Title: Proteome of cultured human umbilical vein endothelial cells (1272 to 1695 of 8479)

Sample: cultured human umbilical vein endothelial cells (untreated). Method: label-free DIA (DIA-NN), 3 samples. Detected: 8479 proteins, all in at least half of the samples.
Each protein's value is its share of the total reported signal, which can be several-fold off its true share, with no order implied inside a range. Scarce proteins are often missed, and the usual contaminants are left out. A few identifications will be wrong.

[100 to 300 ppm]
Symbol	Name
ACO2	Aconitate hydratase, mitochondrial
ADAR	Double-stranded RNA-specific adenosine deaminase
AP1M1	AP-1 complex subunit mu-1
ARHGEF1	Rho guanine nucleotide exchange factor 1
BOLA2	BolA-like protein 2
CD81	CD81 antigen
CNTNAP1	Contactin-associated protein 1
COPS6	COP9 signalosome complex subunit 6
CSNK2A1	Casein kinase II subunit alpha
CTSA	Lysosomal protective protein
CTSL	Procathepsin L
CYB5B	Cytochrome b5 type B
CZIB	CXXC motif containing zinc binding protein
DPP7	Dipeptidyl peptidase 2
DTYMK	Thymidylate kinase
ECE1	Endothelin-converting enzyme 1
GMDS	GDP-mannose 4,6 dehydratase
GYG1	Glycogenin-1
HACD3	Very-long-chain (3R)-3-hydroxyacyl-CoA dehydratase 3
KLC1	Kinesin light chain 1
LAMTOR1	Ragulator complex protein LAMTOR1
LAMTOR5	Ragulator complex protein LAMTOR5
MCM5	DNA replication licensing factor MCM5
MOB4	MOB-like protein phocein
MTA2	Metastasis-associated protein MTA2
MTAP	S-methyl-5'-thioadenosine phosphorylase
NIPSNAP2	Protein NipSnap homolog 2
NMT1	Glycylpeptide N-tetradecanoyltransferase 1
NOP56	Nucleolar protein 56
NOS3	Nitric oxide synthase 3
NUP205	Nuclear pore complex protein Nup205
OAT	Ornithine aminotransferase, mitochondrial
OSTF1	Osteoclast-stimulating factor 1
PAPSS2	Bifunctional 3'-phosphoadenosine 5'-phosphosulfate synthase 2
PGM2L1	Glucose 1,6-bisphosphate synthase
PPT1	Palmitoyl-protein thioesterase 1
RAB5A	Ras-related protein Rab-5A
RAB6A	Ras-related protein Rab-6A
RAI14	Ankycorbin
RBM8A	RNA-binding protein 8A
RPA2	Replication protein A 32 kDa subunit
SAMM50	Sorting and assembly machinery component 50 homolog
SEPTIN11	Septin-11
SF3A2	Splicing factor 3A subunit 2
SF3B6	Splicing factor 3B subunit 6
STAT3	Signal transducer and activator of transcription 3
TJP2	Tight junction protein 2
TOMM22	Mitochondrial import receptor subunit TOM22 homolog
TP53BP1	TP53-binding protein 1
TPM1	Tropomyosin alpha-1 chain
TUBG1	Tubulin gamma-1 chain
UBAP2L	Ubiquitin-associated protein 2-like
XPNPEP1	Xaa-Pro aminopeptidase 1

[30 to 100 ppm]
Gene name	Protein
AAMDC	Mth938 domain-containing protein
ABCF2	ATP-binding cassette sub-family F member 2
ABRACL	Costars family protein ABRACL
ACAA2	3-ketoacyl-CoA thiolase, mitochondrial
ACAD9	Complex I assembly factor ACAD9, mitochondrial
ACTL6A	Actin-like protein 6A
ADA	Adenosine deaminase
ADAM10	Disintegrin and metalloproteinase domain-containing protein 10
ADD1	Alpha-adducin
ADK	Adenosine kinase
AFDN	Afadin
AFG2B	ATPase family gene 2 protein homolog B
AGK	Acylglycerol kinase, mitochondrial
AIDA	Axin interactor, dorsalization-associated protein
AKAP12	A-kinase anchor protein 12
AKT1	RAC-alpha serine/threonine-protein kinase
ALDH1A2	Retinal dehydrogenase 2
ANP32E	Acidic leucine-rich nuclear phosphoprotein 32 family member E
AP3B1	AP-3 complex subunit beta-1
AP3M1	AP-3 complex subunit mu-1
APOE	Apolipoprotein E
APP	Amyloid-beta precursor protein
APPL1	DCC-interacting protein 13-alpha
ARF5	ADP-ribosylation factor 5
ARHGAP1	Rho GTPase-activating protein 1
ARHGAP17	Rho GTPase-activating protein 17
ARID1B	AT-rich interactive domain-containing protein 1B
ARL1	ADP-ribosylation factor-like protein 1
ARPIN	Arpin
ARPP19	cAMP-regulated phosphoprotein 19
ARSA	Arylsulfatase A
ASCC3	Activating signal cointegrator 1 complex subunit 3
ATAD3B/ATAD3A	ATPase family AAA domain-containing protein 3B
ATP2B4	Plasma membrane calcium-transporting ATPase 4
ATP5MJ	ATP synthase F(0) complex subunit j, mitochondrial
ATP6V1E1	V-type proton ATPase subunit E 1
ATP6V1G1	V-type proton ATPase subunit G 1
ATXN2L	Ataxin-2-like protein
B2M	Beta-2-microglobulin
BAG6	Large proline-rich protein BAG6
BMX	Cytoplasmic tyrosine-protein kinase BMX
BTF3	Transcription factor BTF3
CAB39	Calcium-binding protein 39
CAMK2D	Calcium/calmodulin-dependent protein kinase type II subunit delta
CARHSP1	Calcium-regulated heat-stable protein 1
CASP3	Caspase-3
CASP7	Caspase-7
CBR1	Carbonyl reductase [NADPH] 1
CCAR1	Cell division cycle and apoptosis regulator protein 1
CCDC47	PAT complex subunit CCDC47
CCDC6	Coiled-coil domain-containing protein 6
CCT6B	T-complex protein 1 subunit zeta-2
CDC5L	Cell division cycle 5-like protein
CEPT1	Choline/ethanolaminephosphotransferase 1
CHCHD2	Coiled-coil-helix-coiled-coil-helix domain-containing protein 2
CHD4	Chromodomain-helicase-DNA-binding protein 4
CHMP5	Charged multivesicular body protein 5
CLDN5	Claudin-5
CLNS1A	Methylosome subunit pICln
CMBL	Carboxymethylenebutenolidase homolog
CNP	2',3'-cyclic-nucleotide 3'-phosphodiesterase
COL5A1	Collagen alpha-1(V) chain
COMT	Catechol O-methyltransferase
COPS2	COP9 signalosome complex subunit 2
COPS4	COP9 signalosome complex subunit 4
CPNE3	Copine-3
CPT1A	Carnitine O-palmitoyltransferase 1, liver isoform
CTNNBL1	Beta-catenin-like protein 1
CTPS1	CTP synthase 1
CUL4B	Cullin-4B
CYRIB	CYFIP-related Rac1 interactor B
DAZAP1	DAZ-associated protein 1
DCAKD	Dephospho-CoA kinase domain-containing protein
DCP1A	mRNA-decapping enzyme 1A
DDAH1	N(G),N(G)-dimethylarginine dimethylaminohydrolase 1
DDX19A/DDX19B	ATP-dependent RNA helicase DDX19A
DDX46	Probable ATP-dependent RNA helicase DDX46
DDX6	Probable ATP-dependent RNA helicase DDX6
DERL1	Derlin-1
DKC1	H/ACA ribonucleoprotein complex subunit DKC1
DNAJA2	DnaJ homolog subfamily A member 2
DNPEP	Aspartyl aminopeptidase
DPP3	Dipeptidyl peptidase 3
DRG1	Developmentally-regulated GTP-binding protein 1
DUSP23	Dual specificity protein phosphatase 23
DUT	Deoxyuridine 5'-triphosphate nucleotidohydrolase, mitochondrial
DYNC1LI1	Cytoplasmic dynein 1 light intermediate chain 1
EBP	3-beta-hydroxysteroid-Delta(8),Delta(7)-isomerase
EI24	Etoposide-induced protein 2.4 homolog
EIF1AX	Eukaryotic translation initiation factor 1A, X-chromosomal
EIF2B3	Translation initiation factor eIF2B subunit gamma
EIF3I	Eukaryotic translation initiation factor 3 subunit I
EIF3J	Eukaryotic translation initiation factor 3 subunit J
EMD	Emerin
EMG1	Ribosomal RNA small subunit methyltransferase NEP1
EMILIN1	EMILIN-1
ENAH	Protein enabled homolog
ENY2	Transcription and mRNA export factor ENY2
EPHX1	Epoxide hydrolase 1
ERAP2	Endoplasmic reticulum aminopeptidase 2
ERGIC1	Endoplasmic reticulum-Golgi intermediate compartment protein 1
ERLIN1	Erlin-1
ERLIN2	Erlin-2
ERO1A	ERO1-like protein alpha
FAM107B	Protein FAM107B
FAM114A1	Protein NOXP20
FAM162A	Protein FAM162A
FCGRT	IgG receptor FcRn large subunit p51
FERMT2	Fermitin family homolog 2
FKBP5	Peptidyl-prolyl cis-trans isomerase FKBP5
FLII	Protein flightless-1 homolog
G3BP2	Ras GTPase-activating protein-binding protein 2
GALE	UDP-glucose 4-epimerase
GCN1	Stalled ribosome sensor GCN1
GGCT	Gamma-glutamylcyclotransferase
GLRX	Glutaredoxin-1
GLS	Glutaminase kidney isoform, mitochondrial
GLTP	Glycolipid transfer protein
GNAS	Guanine nucleotide-binding protein G(s) subunit alpha isoforms short
GOLGB1	Golgin subfamily B member 1
GORASP2	Golgi reassembly-stacking protein 2
GOT1	Aspartate aminotransferase, cytoplasmic
GPS1	COP9 signalosome complex subunit 1
GRB2	Growth factor receptor-bound protein 2
GRPEL1	GrpE protein homolog 1, mitochondrial
GSDMD	Gasdermin-D
GSPT1/GSPT2	Eukaryotic peptide chain release factor GTP-binding subunit ERF3A
GSTK1	Glutathione S-transferase kappa 1
GTF2I	General transcription factor II-I
GYS1	Glycogen [starch] synthase, muscle
HADH	Hydroxyacyl-coenzyme A dehydrogenase, mitochondrial
HAGH	Hydroxyacylglutathione hydrolase, mitochondrial
HDAC1	Histone deacetylase 1
HGS	Hepatocyte growth factor-regulated tyrosine kinase substrate
HIP1R	Huntingtin-interacting protein 1-related protein
HOMER3	Homer protein homolog 3
HPCAL1	Hippocalcin-like protein 1
HSD17B12	Very-long-chain 3-oxoacyl-CoA reductase
HSPH1	Heat shock protein 105 kDa
IDE	Insulin-degrading enzyme
IDH3A	Isocitrate dehydrogenase [NAD] subunit alpha, mitochondrial
IFITM1/IFITM3/IFITM2	Interferon-induced transmembrane protein 1
IGF2R	Cation-independent mannose-6-phosphate receptor
IST1	IST1 homolog
ITGA6	Integrin alpha-6
JPT2	Jupiter microtubule associated homolog 2
KDM5C	Lysine-specific demethylase 5C
KPNA4	Importin subunit alpha-3
KPNA5/KPNA6/KPNA1	Importin subunit alpha-6
LAMTOR2	Ragulator complex protein LAMTOR2
LANCL1	Glutathione S-transferase LANCL1
LETM1	Mitochondrial proton/calcium exchanger protein
LGALS9	Galectin-9
LIMS3/LIMS4	LIM and senescent cell antigen-like-containing domain protein 3
LPCAT2	Lysophosphatidylcholine acyltransferase 2
LRRC40	Leucine-rich repeat-containing protein 40
LSM8	U6 snRNA-associated Sm-like protein LSm8
LZIC	Protein LZIC
MACF1	Microtubule-actin cross-linking factor 1, isoforms 1/2/3/4/5
MAGT1	Dolichyl-diphosphooligosaccharide--protein glycosyltransferase subunit MAGT1
MAN2B1	Lysosomal alpha-mannosidase
MAP4K4	Mitogen-activated protein kinase kinase kinase kinase 4
MBOAT7	Membrane-bound acylglycerophosphatidylinositol O-acyltransferase MBOAT7
MCM3	DNA replication licensing factor MCM3
ME2	NAD-dependent malic enzyme, mitochondrial
MFAP2	Microfibrillar-associated protein 2
MGST1	Microsomal glutathione S-transferase 1
MLEC	Malectin
MOB1B/MOB1A	MOB kinase activator 1B
MPST	3-mercaptopyruvate sulfurtransferase
MRPL12	Large ribosomal subunit protein bL12m
MRPL15	Large ribosomal subunit protein uL15m
MRPL17	Large ribosomal subunit protein bL17m
MRPL22	Large ribosomal subunit protein uL22m
MRPL45	Large ribosomal subunit protein mL45
MRPS34	Small ribosomal subunit protein mS34
MTHFD1L	Monofunctional C1-tetrahydrofolate synthase, mitochondrial
MYADM	Myeloid-associated differentiation marker
MYBBP1A	Myb-binding protein 1A
MYCT1	Myc target protein 1
MYEF2	Myelin expression factor 2
MYO1D	Unconventional myosin-Id
NAT10	RNA cytidine acetyltransferase
NCBP1	Nuclear cap-binding protein subunit 1
NCK1	SH2/SH3 adapter protein NCK1
NCOA5	Nuclear receptor coactivator 5
NDC80	Kinetochore protein NDC80 homolog
NDRG4	Protein NDRG4
NDUFA2	NADH dehydrogenase [ubiquinone] 1 alpha subcomplex subunit 2
NDUFA9	NADH dehydrogenase [ubiquinone] 1 alpha subcomplex subunit 9, mitochondrial
NDUFB11	NADH dehydrogenase [ubiquinone] 1 beta subcomplex subunit 11, mitochondrial
NDUFB8	NADH dehydrogenase [ubiquinone] 1 beta subcomplex subunit 8, mitochondrial
NDUFB9	NADH dehydrogenase [ubiquinone] 1 beta subcomplex subunit 9
NDUFS1	NADH-ubiquinone oxidoreductase 75 kDa subunit, mitochondrial
NDUFS8	NADH dehydrogenase [ubiquinone] iron-sulfur protein 8, mitochondrial
NDUFV1	NADH dehydrogenase [ubiquinone] flavoprotein 1, mitochondrial
NID1	Nidogen-1
NOMO1/NOMO2	BOS complex subunit NOMO1
NOP2	28S rRNA (cytosine(4447)-C(5))-methyltransferase
NOVA1/NOVA2	RNA-binding protein Nova-1
NOVA2	RNA-binding protein Nova-2
NPC1	NPC intracellular cholesterol transporter 1
NPLOC4	Nuclear protein localization protein 4 homolog
NSUN2	RNA cytosine C(5)-methyltransferase NSUN2
NUBP1	Cytosolic Fe-S cluster assembly factor NUBP1
NUMA1	Nuclear mitotic apparatus protein 1
NUP214	Nuclear pore complex protein Nup214
NUP50	Nuclear pore complex protein Nup50
NUP98	Nuclear pore complex protein Nup98-Nup96
NXN	Nucleoredoxin
OCIAD1	OCIA domain-containing protein 1
P4HA1	Prolyl 4-hydroxylase subunit alpha-1
PACSIN2	Protein kinase C and casein kinase substrate in neurons protein 2
PAIP1	Polyadenylate-binding protein-interacting protein 1
PAK3/PAK1/PAK2	Serine/threonine-protein kinase PAK 3
PALMD	Palmdelphin
PAPSS1	Bifunctional 3'-phosphoadenosine 5'-phosphosulfate synthase 1
PARVA	Alpha-parvin
PAXBP1	PAX3- and PAX7-binding protein 1
PCNP	PEST proteolytic signal-containing nuclear protein
PDAP1	28 kDa heat- and acid-stable phosphoprotein
PDXK	Pyridoxal kinase
PELP1	Proline-, glutamic acid- and leucine-rich protein 1
PFDN4	Prefoldin subunit 4
PFDN5	Prefoldin subunit 5
PFKM	ATP-dependent 6-phosphofructokinase, muscle type
PGP	Glycerol-3-phosphate phosphatase
PIN1	Peptidyl-prolyl cis-trans isomerase NIMA-interacting 1
PITPNB	Phosphatidylinositol transfer protein beta isoform
PITRM1	Presequence protease, mitochondrial
PLCG1	1-phosphatidylinositol 4,5-bisphosphate phosphodiesterase gamma-1
PLXND1	Plexin-D1
PML	Protein PML
PNPO	Pyridoxine-5'-phosphate oxidase
POR	NADPH--cytochrome P450 reductase
PPIH	Peptidyl-prolyl cis-trans isomerase H
PPIL1	Peptidyl-prolyl cis-trans isomerase-like 1
PPP1R12A	Protein phosphatase 1 regulatory subunit 12A
PPP3CA	Protein phosphatase 3 catalytic subunit alpha
PPWD1	Peptidylprolyl isomerase domain and WD repeat-containing protein 1
PRPF40A	Pre-mRNA-processing factor 40 homolog A
PRPF6	Pre-mRNA-processing factor 6
PRRC1	Protein PRRC1
PSAT1	Phosphoserine aminotransferase
PSME4	Proteasome activator complex subunit 4
PTK2	Focal adhesion kinase 1
PTPRB	Receptor-type tyrosine-protein phosphatase beta
QDPR	Dihydropteridine reductase
RAB15	Ras-related protein Rab-15
RAB1A	Ras-related protein Rab-1A
RAB1C/RAB1B	Putative Ras-related protein Rab-1C
RAB35	Ras-related protein Rab-35
RAB3D	Ras-related protein Rab-3D
RAB5B	Ras-related protein Rab-5B
RABGAP1	Rab GTPase-activating protein 1
RAD23A	UV excision repair protein RAD23 homolog A
RANBP2	E3 SUMO-protein ligase RanBP2
RAP1GDS1	Rap1 GTPase-GDP dissociation stimulator 1
RAP2A/RAP2B/RAP2C	Ras-related protein Rap-2a
RAP2B	Ras-related protein Rap-2b
RBBP9	Serine hydrolase RBBP9
RBM12	RNA-binding protein 12
RBM17	Splicing factor 45
RBM25	RNA-binding protein 25
RBX1	E3 ubiquitin-protein ligase RBX1
RELA	Transcription factor p65
RHOG	Rho-related GTP-binding protein RhoG
RPA1	Replication protein A 70 kDa DNA-binding subunit
RPE	Ribulose-phosphate 3-epimerase
RPL36AL	Ribosomal protein eL42-like
SART3	Spliceosome associated factor 3, U4/U6 recycling protein
SCRN1	Secernin-1
SDHA	Succinate dehydrogenase [ubiquinone] flavoprotein subunit, mitochondrial
SEC16A	Protein transport protein Sec16A
SEC23IP	SEC23-interacting protein
SF3A1	Splicing factor 3A subunit 1
SF3B5	Splicing factor 3B subunit 5
SH3GLB1	Endophilin-B1
SHANK3	SH3 and multiple ankyrin repeat domains protein 3
SLC16A1	Monocarboxylate transporter 1
SLC1A5	Neutral amino acid transporter B(0)
SLC25A1	Tricarboxylate transport protein, mitochondrial
SLC25A11	Mitochondrial 2-oxoglutarate/malate carrier protein
SLC3A2	Amino acid transporter heavy chain SLC3A2
SLX9	Ribosome biogenesis protein SLX9 homolog
SMC1A	Structural maintenance of chromosomes protein 1A
SNCG	Gamma-synuclein
SNRNP40	U5 small nuclear ribonucleoprotein 40 kDa protein
SNW1	SNW domain-containing protein 1
SNX2	Sorting nexin-2
SNX6	Sorting nexin-6
SNX9	Sorting nexin-9
SORBS3	Vinexin
SORD	Sorbitol dehydrogenase
SPCS2	Signal peptidase complex subunit 2
SPNS1	Protein spinster homolog 1
SPTLC1	Serine palmitoyltransferase 1
SQOR	Sulfide:quinone oxidoreductase, mitochondrial
SRP19	Signal recognition particle 19 kDa protein
SRPX	Sushi repeat-containing protein SRPX
SRSF4	Serine/arginine-rich splicing factor 4
SSRP1	FACT complex subunit SSRP1
STAB1	Stabilin-1
STAU1	Double-stranded RNA-binding protein Staufen homolog 1
SUGT1	Protein SGT1 homolog
TAPBP	Tapasin
TBC1D15	TBC1 domain family member 15
TBCB	Tubulin-folding cofactor B
TCERG1	Transcription elongation regulator 1
TES	Testin
TFAM	Transcription factor A, mitochondrial
TFPI	Tissue factor pathway inhibitor
TFRC	Transferrin receptor protein 1
THEM6	Protein THEM6
THYN1	Thymocyte nuclear protein 1
TIA1	Cytotoxic granule associated RNA binding protein TIA1
TIAL1	Nucleolysin TIAR
TIE1	Tyrosine-protein kinase receptor Tie-1
TINAGL1	Tubulointerstitial nephritis antigen-like
TIPRL	TIP41-like protein
TM9SF2	Transmembrane 9 superfamily member 2
TM9SF4	Transmembrane 9 superfamily member 4
TMED2	Transmembrane emp24 domain-containing protein 2
TMED3	Transmembrane emp24 domain-containing protein 3
TMED5	Transmembrane emp24 domain-containing protein 5
TMED7	Transmembrane emp24 domain-containing protein 7
TMEM109	Voltage-gated monoatomic cation channel TMEM109
TMEM201	Transmembrane protein 201
TMEM205	Transmembrane protein 205
TMEM30A	Cell cycle control protein 50A
TMX1	Thioredoxin-related transmembrane protein 1
TMX3	Protein disulfide-isomerase TMX3
TNKS1BP1	182 kDa tankyrase-1-binding protein
TOMM40	Mitochondrial import receptor subunit TOM40 homolog
TPM2	Tropomyosin beta chain
TPP2	Tripeptidyl-peptidase 2
TPR	Nucleoprotein TPR
TRAP1	Heat shock protein 75 kDa, mitochondrial
TRAPPC3	Trafficking protein particle complex subunit 3
TRIM22	E3 ubiquitin-protein ligase TRIM22
TRIR	Telomerase RNA component interacting RNase
TRMT112	Multifunctional methyltransferase subunit TRM112-like protein
TSN	Translin
TSPO	Translocator protein
TST	Thiosulfate sulfurtransferase
TTC1	Tetratricopeptide repeat protein 1
TWF1	Twinfilin-1
TWF2	Twinfilin-2
UBA6	Ubiquitin-like modifier-activating enzyme 6
UBE2E1/UBE2E3/UBE2E2	Ubiquitin-conjugating enzyme E2 E1
UBE2Z	Ubiquitin-conjugating enzyme E2 Z
UBL5	Ubiquitin-like protein 5
UBLCP1	Ubiquitin-like domain-containing CTD phosphatase 1
UBXN1	UBX domain-containing protein 1
UCHL3	Ubiquitin carboxyl-terminal hydrolase isozyme L3
UCHL5	Ubiquitin carboxyl-terminal hydrolase isozyme L5
UGDH	UDP-glucose 6-dehydrogenase
UQCRC1	Cytochrome b-c1 complex subunit 1, mitochondrial
USP25	Ubiquitin carboxyl-terminal hydrolase 25
USP39	Ubiquitin carboxyl-terminal hydrolase 39
USP7	Ubiquitin carboxyl-terminal hydrolase 7
VAMP2/VAMP3	Vesicle-associated membrane protein 2
VAMP3	Vesicle-associated membrane protein 3
VKORC1	Vitamin K epoxide reductase complex subunit 1
VMA21	Vacuolar ATPase assembly integral membrane protein VMA21
VPS13C	Intermembrane lipid transfer protein VPS13C
VPS41	Vacuolar protein sorting-associated protein 41 homolog
VRK1	Serine/threonine-protein kinase VRK1
WWTR1	WW domain-containing transcription regulator protein 1
ZMPSTE24	CAAX prenyl protease 1 homolog
ZW10	Centromere/kinetochore protein zw10 homolog